# Bovine lens cortex soluble proteins: outer region 1 versus outer region 2

Bovine lens cortex was dissected by laser capture microdissection into zones set using a dye penetration experiment that marks an extracellular diffusion barrier between fiber cells. The soluble protein fractions of the two outer cortical zones are compared here. As lens fibers mature and are buried deeper, they lose their ribosomes and endoplasmic reticulum and accumulate late-expressed crystallins.

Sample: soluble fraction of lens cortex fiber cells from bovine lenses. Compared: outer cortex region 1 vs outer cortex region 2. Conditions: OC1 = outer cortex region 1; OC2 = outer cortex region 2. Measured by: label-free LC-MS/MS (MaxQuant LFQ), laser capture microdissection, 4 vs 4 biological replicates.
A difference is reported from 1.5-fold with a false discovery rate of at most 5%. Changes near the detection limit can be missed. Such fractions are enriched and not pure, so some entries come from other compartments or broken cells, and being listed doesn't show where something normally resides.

Of 705 proteins compared, 140 were higher and 83 lower in “OC1” than in “OC2”.

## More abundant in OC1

| symbol | protein id | description | factor |
| --- | --- | --- | --- |
| IVNS1ABP | G3MYD5 | BTB domain-containing protein | 40× |
| RPL7A | Q2TBQ5 | Large ribosomal subunit protein eL8 | 34× |
| RPS3A | Q56JV9 | Small ribosomal subunit protein eS1 | 8.8× |
| RPL19 | Q3T0W9 | Large ribosomal subunit protein eL19 | 8.6× |
| RPL6 | Q58DQ3 | Large ribosomal subunit protein eL6 | 8.2× |
| EML4 | F1N1R8 | EMAP like 4 | 8.1× |
| HOPX | Q8MJD5 | Homeodomain-only protein | 6.8× |
| CALR | P52193 | Calreticulin | 6.6× |
| RPL15 | Q5EAD6 | Large ribosomal subunit protein eL15 | 6.5× |
| P4HB | P05307 | Protein disulfide-isomerase | 6.4× |
| RPL13 | Q56JZ1 | Large ribosomal subunit protein eL13 | 6.4× |
| HSPA5 | Q0VCX2 | Endoplasmic reticulum chaperone BiP | 6.1× |
| MYL6 | P60661 | Myosin light polypeptide 6 | 5.9× |
| RPL24 | Q862I1 | Large ribosomal subunit protein eL24 | 5.4× |
| RPL32 | Q3SZQ6 | Large ribosomal subunit protein eL32 | 5.3× |
| RPS7 | A6H769 | Small ribosomal subunit protein eS7 | 5.3× |
| RPL8 | Q3T0S6 | Large ribosomal subunit protein uL2 | 5.3× |
| RPS19 | Q32PD5 | Small ribosomal subunit protein eS19 | 5.2× |
| RPLP0 | Q95140 | Large ribosomal subunit protein uL10 | 5.1× |
| RPL3 | P39872 | Large ribosomal subunit protein uL3 | 4.9× |
| SERBP1 | A1L5B7 | SERPINE1 mRNA binding protein 1 | 4.8× |
| RPS17 | A5PK63 | Small ribosomal subunit protein eS17 | 4.8× |
| EPB41L3 | E1B7S3 | Erythrocyte membrane protein band 4.1 like 3 | 4.6× |
| RPS5 | Q5E988 | Small ribosomal subunit protein uS7 | 4.6× |
| HSP90B1 | Q95M18 | Endoplasmin | 4.2× |
| RPS2 | O18789 | Small ribosomal subunit protein uS5 | 4× |
| RPS4 | P79103 | Small ribosomal subunit protein eS4 | 4× |
| RPS18 | Q3T0R1 | Small ribosomal subunit protein uS13 | 4× |
| ERICH5 | Q08DY0 | Glutamate-rich protein 5 | 4× |
| MYO1B | A6QLD6 | MYO1B protein | 3.9× |
| RPL7 | Q58DT1 | Large ribosomal subunit protein uL30 | 3.9× |
| ARHGAP12 | A0A3Q1M6Y9 | Rho GTPase activating protein 12 | 3.8× |
| RPLP1 | Q56K14 | Large ribosomal subunit protein P1 | 3.8× |
| PSAT1 | A0A3S5ZPF7 | Phosphoserine aminotransferase | 3.7× |
| RPSA | P26452 | Small ribosomal subunit protein uS2 | 3.6× |
| RPL10/RPL10L | Q9XSI3 | Large ribosomal subunit protein uL16 | 3.6× |
| NT5DC2 | E1BNI8 | 5-nucleotidase domain containing 2 | 3.5× |
| RPS10 | Q3T0F4 | Small ribosomal subunit protein eS10 | 3.5× |
| HSBP1 | Q3ZC22 | Heat shock factor-binding protein 1 | 3.5× |
| CALD1 | A0A3Q1LTX4 | Non-muscle caldesmon | 3.4× |
| FASN | Q71SP7 | Fatty acid synthase | 3.3× |
| PABPC1 | P61286 | Polyadenylate-binding protein 1 | 3.3× |
| RPS13 | Q56JX8 | Small ribosomal subunit protein uS15 | 3.3× |
| S100A11 | A0A3Q1MFC3 | Protein S100 | 3.2× |
| RPS14 | A0A3Q1MWP9 | Uncharacterized protein | 3.2× |
| MXRA7 | A0A3Q1MG99 | Uncharacterized protein | 3.2× |
| RPS3 | Q3T169 | Small ribosomal subunit protein uS3 | 3.2× |
| BANF1 | P61283 | Barrier-to-autointegration factor | 3.2× |
| RTN4 | F1N405 | Reticulon | 3.1× |
| LOC115945178 | A0A3Q1MDT7 | Histone H4 | 3.1× |
| BTF3 | Q56JY8 | Transcription factor BTF3 | 3.1× |
| RPL36A | Q3SZ59 | Large ribosomal subunit protein eL42 | 3.1× |
| RPL13A | Q3SZ90 | Large ribosomal subunit protein uL13 | 3.1× |
| RPL17 | Q3T025 | Large ribosomal subunit protein uL22 | 3× |
| CLIP2 | A0A3Q1N033 | CAP-Gly domain containing linker protein 2 | 2.9× |
| RPL4 | Q58DW0 | Large ribosomal subunit protein uL4 | 2.9× |
| RPL5 | Q58DW5 | Large ribosomal subunit protein uL18 | 2.9× |
| ARL6IP5 | Q5E9M1 | PRA1 family protein 3 | 2.8× |
| PPA1 | P37980 | Inorganic pyrophosphatase | 2.8× |
| CDC37 | Q5EAC6 | Hsp90 co-chaperone Cdc37 | 2.8× |
| IDI1 | Q1LZ95 | Isopentenyl-diphosphate Delta-isomerase 1 | 2.7× |
| EIF1AX | Q32LC3 | Eukaryotic translation initiation factor 4C | 2.7× |
| PDIA3 | P38657 | Protein disulfide-isomerase A3 | 2.7× |
| TAGLN2 | Q5E9F5 | Transgelin-2 | 2.6× |
| MAP1A | A0A3Q1M9Z4 | Microtubule associated protein 1A | 2.5× |
| MGARP | A6QLZ1 | Protein MGARP | 2.5× |
| SBDS | Q3SWZ6 | Ribosome maturation protein SBDS | 2.5× |
| YWHAQ | Q3SZI4 | 14-3-3 protein theta | 2.5× |
| RPS24 | Q56JU9 | Small ribosomal subunit protein eS24 | 2.4× |
| H2BC12 | P62808 | Histone H2B type 1 | 2.4× |
| ERP29 | P81623 | Endoplasmic reticulum resident protein 29 | 2.4× |
| RPS23 | Q3T199 | Small ribosomal subunit protein uS12 | 2.4× |
| STRAP | Q5E959 | Serine-threonine kinase receptor-associated protein | 2.4× |
| SNX3 | Q1RMH8 | Sorting nexin-3 | 2.4× |
| PDIA6 | F6QH94 | Protein disulfide-isomerase A6 | 2.3× |
| CAPG | Q865V6 | Macrophage-capping protein | 2.3× |
| PPIB | P80311 | Peptidyl-prolyl cis-trans isomerase B | 2.2× |
| RPS12 | Q76I81 | Small ribosomal subunit protein eS12 | 2.2× |
| PNP | P55859 | Purine nucleoside phosphorylase | 2.1× |
| SGTB | E1BN39 | Small glutamine rich tetratricopeptide repeat containing beta | 2.1× |
| SH3BGRL3 | Q3ZCL8 | SH3 domain-binding glutamic acid-rich-like protein 3 | 2.1× |
| PDIA4 | Q29RV1 | Protein disulfide-isomerase A4 | 2.1× |
| MAP4 | A0A3Q1LJL4 | Microtubule-associated protein | 2.1× |
| PCYOX1L | Q0P5H1 | Prenylcysteine oxidase 1-like | 2.1× |
| EEF1A1 | P68103 | Elongation factor 1-alpha 1 | 2.1× |
| ETF1 | Q0VCX5 | Eukaryotic peptide chain release factor subunit 1 | 2× |
| RRM1 | F1MSF1 | Ribonucleoside-diphosphate reductase | 2× |
| ADPRHL1 | Q3ZBM1 | Inactive ADP-ribosyltransferase ARH2 | 2× |
| MYH9 | F1MQ37 | Myosin heavy chain 9 | 2× |
| H3-3A/H3-5 | Q5E9F8 | Histone H3.3 | 2× |
| CAB39 | Q29RI6 | Calcium-binding protein 39 | 2× |
| GSPT1 | F6Q087 | G1 to S phase transition 1 | 2× |
| CTNNA1 | Q3MHM6 | Catenin alpha-1 | 2× |
| AKR1B1 | P16116 | Aldo-keto reductase family 1 member B1 | 2× |
| PEA15 | Q0VCY8 | 15 kDa phosphoprotein enriched in astrocytes | 2× |
| CHMP4B | Q08E32 | CHMP4B protein | 1.9× |
| CLIC1 | Q5E9B7 | Chloride intracellular channel protein 1 | 1.9× |
| APRT | Q56JW4 | Adenine phosphoribosyltransferase | 1.9× |
| ENSA | P68210 | Alpha-endosulfine | 1.9× |
| BCKDHB | P21839 | 2-oxoisovalerate dehydrogenase subunit beta, mitochondrial | 1.9× |
| AHNAK | A0A3Q1NE82 | AHNAK nucleoprotein | 1.9× |
| GCLM | Q2T9Y6 | Glutamate--cysteine ligase regulatory subunit | 1.9× |
| TMSB4 | P62326 | Thymosin beta-4 | 1.8× |
| DDAH2 | Q3SX44 | Putative hydrolase DDAH2 | 1.8× |
| TTC1 | Q3ZBR5 | Tetratricopeptide repeat protein 1 | 1.8× |
| EIF4B | F1MYS7 | Eukaryotic translation initiation factor 4B | 1.8× |
| CALM | P62157 | Calmodulin | 1.8× |
| CAST | P20811 | Calpastatin | 1.8× |
| HGS | Q0V8S0 | Hepatocyte growth factor-regulated tyrosine kinase substrate | 1.7× |
| LDHB | Q5E9B1 | L-lactate dehydrogenase B chain | 1.7× |
| ANXA1 | P46193 | Annexin A1 | 1.7× |
| MAPRE1 | Q3ZBD9 | Microtubule-associated protein RP/EB family member 1 | 1.7× |
| KIF1A | A0A3Q1NDJ2 | Kinesin family member 1A | 1.7× |
| STK39 | A0A3Q1N7V3 | Non-specific serine/threonine protein kinase | 1.7× |
| EIF5A | Q6EWQ7 | Eukaryotic translation initiation factor 5A-1 | 1.6× |
| ALDH9A1 | Q2KJH9 | 4-trimethylaminobutyraldehyde dehydrogenase | 1.6× |
| PRDX1 | Q5E947 | Peroxiredoxin-1 | 1.6× |
| EIF5 | F1N0F7 | Eukaryotic translation initiation factor 5 | 1.6× |
| RNH1 | Q3SZN8 | Ribonuclease inhibitor | 1.6× |
| TUBB5 | Q2KJD0 | Tubulin beta-5 chain | 1.6× |
| CDV3 | E1BEM3 | Uncharacterized protein | 1.6× |
| FKBP3 | P26884 | Peptidyl-prolyl cis-trans isomerase FKBP3 | 1.6× |
| VAT1L | Q29RL6 | Vesicle amine transport 1 like | 1.6× |
| PACSIN2 | Q1RMR9 | Protein kinase C and casein kinase substrate in neurons 2 | 1.6× |
| TCEB2 | Q3SZ32 | Transcription elongation factor B (SIII), polypeptide 2 (18kDa, elongin B) | 1.6× |
| LAP3 | P00727 | Cytosol aminopeptidase | 1.6× |
| GSTM3 | A0A3Q1LSN6 | Glutathione S-transferase | 1.5× |
| PRDX4 | Q9BGI2 | Peroxiredoxin-4 | 1.5× |
| NXN | A6QLU8 | Nucleoredoxin | 1.5× |
| CAPRIN2 | F1MCP8 | Caprin family member 2 | 1.5× |

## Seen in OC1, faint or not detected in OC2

| gene | accession | description | replicates detected |
| --- | --- | --- | --- |
| RPL22 | A0A3Q1LR67 | Uncharacterized protein | 4/4 |
| RPS11 | Q3T0V4 | Small ribosomal subunit protein uS17 | 4/4 |
| RPL27 | P61356 | Large ribosomal subunit protein eL27 | 4/4 |
| RPL28 | Q3T0L7 | Large ribosomal subunit protein eL28 | 4/4 |
| H1-2/H1-1/H1-3 | P02253 | Histone H1.2 | 4/4 |
| RPL9 | Q3SYR7 | Large ribosomal subunit protein uL6 | 4/4 |
| RPL26 | P61257 | Large ribosomal subunit protein uL24 | 4/4 |
| ASS1 | P14568 | Argininosuccinate synthase | 4/4 |
| SERPINH1 | Q2KJH6 | Serpin H1 | 4/4 |
| RPS9 | A6QLG5 | Small ribosomal subunit protein uS4 | 4/4 |

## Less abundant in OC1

| gene name | accession | protein name | factor |
| --- | --- | --- | --- |
| LGSN | F1MZE0 | Lengsin, lens protein with glutamine synthetase domain | 970× |
| CLIC5 | P35526 | Chloride intracellular channel protein 5 | 520× |
| CRYGC | Q28088 | Gamma-crystallin C | 120× |
| CRYGD | P08209 | Gamma-crystallin D | 35× |
| CRYGB/CRYGA | P02526 | Gamma-crystallin B | 15× |
| HSPB1 | Q3T149 | Heat shock protein beta-1 | 9.2× |
| UBE2O | F1N3I3 | Ubiquitin conjugating enzyme E2 O | 6× |
| TDRD7 | A6QLE1 | Tudor domain-containing protein 7 | 5.9× |
| NDRG1 | Q3SYX0 | Protein NDRG1 | 5.8× |
| GOT1 | P33097 | Aspartate aminotransferase, cytoplasmic | 5.7× |
| MT2A/MT1A/MT1 | P68301 | Metallothionein-2 | 5.7× |
| BASP1 | P80724 | Brain acid soluble protein 1 | 5.2× |
| ADSS1 | A5PJR4 | Adenylosuccinate synthetase isozyme 1 | 4.5× |
| BPGM | Q3T014 | Bisphosphoglycerate mutase | 3.6× |
| SMCO3 | E1BAP9 | Single-pass membrane protein with coiled-coil domains 3 | 3.3× |
| PDLIM4 | Q3T005 | PDZ and LIM domain protein 4 | 3.1× |
| PSMB2 | Q5E9K0 | Proteasome subunit beta type-2 | 3× |
| BFSP2 | Q28177 | Phakinin | 3× |
| SNCG | Q9NZ50 | Gamma-synuclein | 2.7× |
| TJP1 | F1N2D3 | Tight junction protein 1 | 2.7× |
| A0A3Q1N173 | A0A3Q1N173 | Uncharacterized protein | 2.6× |
| BFSP1 | Q06002 | Filensin | 2.5× |
| TALDO1 | Q2TBL6 | Transaldolase | 2.5× |
| DBNL | A6H7G2 | Drebrin-like protein | 2.5× |
| RHOA/RHOC | P61585 | Transforming protein RhoA | 2.4× |
| PCMT1 | P15246 | Protein-L-isoaspartate(D-aspartate) O-methyltransferase | 2.4× |
| GLTP | P68265 | Glycolipid transfer protein | 2.4× |
| CRIP2 | Q0VFX8 | Cysteine-rich protein 2 | 2.2× |
| GSS | Q5EAC2 | Glutathione synthetase | 2.2× |
| PALM | F1N3Q4 | Paralemmin | 2.1× |
| MTPN | Q3T0F7 | Myotrophin | 2.1× |
| PRDX6 | O77834 | Peroxiredoxin-6 | 2.1× |
| PSMD2 | P56701 | 26S proteasome non-ATPase regulatory subunit 2 | 2× |
| SRI | F6QQY9 | Sorcin | 2× |
| SARS1 | Q9GMB8 | Serine--tRNA ligase, cytoplasmic | 2× |
| CBR1 | Q3SZD7 | Carbonyl reductase [NADPH] 1 | 2× |
| SPR | Q17QK8 | Sepiapterin reductase | 1.9× |
| CRYBA4 | P11842 | Beta-crystallin A4 | 1.9× |
| CARHSP1 | Q2NKU4 | Calcium regulated heat stable protein 1, 24kDa | 1.9× |
| TGM2 | P51176 | Protein-glutamine gamma-glutamyltransferase 2 | 1.9× |
| MIP | P06624 | Lens fiber major intrinsic protein | 1.9× |
| DMTN | Q08DM1 | Dematin | 1.8× |
| SPTBN1 | F1MYC9 | Spectrin beta chain | 1.8× |
| A0A3Q1MJH6 | A0A3Q1MJH6 | ANK_REP_REGION domain-containing protein | 1.8× |
| SOD1 | P00442 | Superoxide dismutase [Cu-Zn] | 1.8× |
| PYCR3 | Q58D08 | Pyrroline-5-carboxylate reductase 3 | 1.8× |
| RAP1GDS1 | Q04173 | Rap1 GTPase-GDP dissociation stimulator 1 | 1.8× |
| ANK2 | F1MQL2 | Ankyrin 2 | 1.8× |
| CUL3 | E1BIN5 | Cullin 3 | 1.8× |
| CRYGS | P06504 | Gamma-crystallin S | 1.8× |
| VAT1 | F1MUP9 | Vesicle amine transport 1 | 1.8× |
| RAC1/RAC2 | P62998 | Ras-related C3 botulinum toxin substrate 1 | 1.7× |
| SPTAN1 | A0A3Q1LNC8 | Spectrin alpha, non-erythrocytic 1 | 1.7× |
| PSMD6 | Q3T0B2 | 26S proteasome non-ATPase regulatory subunit 6 | 1.7× |
| FAM107B | Q2KI00 | Protein FAM107B | 1.7× |
| ACTR1A | F2Z4F0 | Actin related protein 1A | 1.7× |
| RIDA | Q3T114 | 2-iminobutanoate/2-iminopropanoate deaminase | 1.7× |
| FHL1 | A0A3Q1LZP8 | Four and a half LIM domains 1 | 1.7× |
| PGK1 | Q3T0P6 | Phosphoglycerate kinase 1 | 1.6× |
| SORBS1 | A0A3Q1MHH3 | Sorbin and SH3 domain containing 1 | 1.6× |
| PTGR2 | Q32L99 | Prostaglandin reductase 2 | 1.6× |
| CRYBA2 | P26444 | Beta-crystallin A2 | 1.6× |
| NDUFA13 | Q95KV7 | NADH dehydrogenase [ubiquinone] 1 alpha subcomplex subunit 13 | 1.6× |
| EPB41 | Q9N179 | Protein 4.1 | 1.6× |
| PGM3 | A0A3Q1LP83 | Phosphoacetylglucosamine mutase | 1.6× |
| PSMB4 | Q3T108 | Proteasome subunit beta type-4 | 1.6× |
| RDX | Q32LP2 | Radixin | 1.6× |
| FABP5 | P55052 | Fatty acid-binding protein 5 | 1.6× |
| GDI1 | P21856 | Rab GDP dissociation inhibitor alpha | 1.6× |
| HINT1 | P62958 | Adenosine 5'-monophosphoramidase HINT1 | 1.6× |
| SMYD5 | A0A3S5ZPV5 | SMYD family member 5 | 1.6× |
| PGM5 | A6QNJ7 | PGM5 protein | 1.6× |
| ADH5 | Q3ZC42 | Alcohol dehydrogenase class-3 | 1.6× |
| TBCA | P48427 | Tubulin-specific chaperone A | 1.5× |
| RAN | Q3T054 | GTP-binding nuclear protein Ran | 1.5× |
| CFL2 | Q148F1 | Cofilin-2 | 1.5× |
| UBE2L3 | Q3MHP1 | Ubiquitin-conjugating enzyme E2 L3 | 1.5× |
| GJA3 | P41987 | Gap junction alpha-3 protein | 1.5× |
| CRYBA1 | P11843 | Beta-crystallin A3 | 1.5× |
| UCHL1 | P23356 | Ubiquitin carboxyl-terminal hydrolase isozyme L1 | 1.5× |
| PTPA | Q2KJ44 | Serine/threonine-protein phosphatase 2A activator | 1.5× |

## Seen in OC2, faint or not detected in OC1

| gene name | accession | name | replicates detected |
| --- | --- | --- | --- |
| MAP7 | A0A3Q1NCT6 | Microtubule associated protein 7 | 4/4 |
| LCTL | E1B708 | Lactase like | 4/4 |

Many ribosomal proteins and the endoplasmic reticulum chaperones BiP, calreticulin, protein disulfide-isomerase and endoplasmin are higher in region 1, consistent with younger fibers that still carry protein-synthesis machinery. Region 2 has far more lengsin and CLIC5, and more gamma-crystallins C, D and B, which mark more mature fibers.